## Arabidopsis thaliana At4g37550 Acetamidase/Formamidase family protein

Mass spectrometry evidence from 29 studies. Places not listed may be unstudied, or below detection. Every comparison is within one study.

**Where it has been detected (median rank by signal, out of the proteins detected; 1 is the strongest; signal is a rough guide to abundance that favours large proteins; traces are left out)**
seed [rank 440 of 1400 (3 studies, 400 to 680)]
leaf epidermis (Arabidopsis thaliana with Fusarium graminearum) [rank 820 of 3600 (1 study)]
leaf epidermis [rank 1100 of 3700 (1 study)]
dry seed [rank 1100 of 2800 (1 study)]
rosette [rank 1300 of 4000 (2 studies, 1000 to 1600)]
shoot [rank 1700 of 5000 (2 studies, 1500 to 1900)]
leaf [rank 1500 of 3000 (5 studies, 790 to 1900)]
seedling [rank 2200 of 4700 (7 studies, 1700 to 3500)]
whole plant [rank 2200 of 4800 (4 studies, 1800 to 5800)]
seedling (Arabidopsis thaliana with Actinacidiphila cocklensis) [rank 1600 of 2400 (1 study)]
root [rank 3600 of 5700 (2 studies, 3100 to 4100)]

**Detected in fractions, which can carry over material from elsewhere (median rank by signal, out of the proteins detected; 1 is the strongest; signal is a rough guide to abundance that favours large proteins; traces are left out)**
seed, polysomes [rank 820 of 5300 (1 study)]
seed, monosomes [rank 1100 of 6300 (1 study)]

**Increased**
iron deficiency vs control [rosette leaves of hydroponically grown Arabidopsis thaliana Col-0 plants]: 1.6x (n=4)
simultaneous copper and iron deficiency vs control [rosette leaves of hydroponically grown Arabidopsis thaliana Col-0 plants]: 1.6x (n=4)
carbon starvation vs control with carbon [Arabidopsis thaliana Col-0 plants]: 1.5x (n=4)
carbon starvation vs control with carbon, in atg5 knockout [Arabidopsis thaliana plants]: 1.8x (n=4)
carbon starvation vs control with carbon, in atg7 knockout [Arabidopsis thaliana plants]: 1.8x (n=4)
carbon starvation vs control with carbon, in atg8 nine-gene mutant [Arabidopsis thaliana plants]: 1.8x (n=4)

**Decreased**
48 h vs 26 h after imbibition [seeds of Arabidopsis thaliana Col-0]: 2.2x (n=3)
96 h white light vs 0 h (etiolated) [whole seedlings of Arabidopsis thaliana Col-0 grown 3 days in the dark]: 1.5x (n=3)
lincomycin vs untreated, in Col-0 [6-day-old Arabidopsis thaliana Col-0 seedlings]: 3.1x (n=3)
nitrogen starvation vs control with nitrogen [Arabidopsis thaliana Col-0 plants]: 1.8x (n=4)
nitrogen starvation vs control with nitrogen, in atg5 knockout [Arabidopsis thaliana plants]: 1.6x (n=4)
nitrogen starvation vs control with nitrogen, in atg7 knockout [Arabidopsis thaliana plants]: 1.6x (n=4)
nitrogen starvation vs control with nitrogen, in atg8 nine-gene mutant [Arabidopsis thaliana plants]: 1.6x (n=4)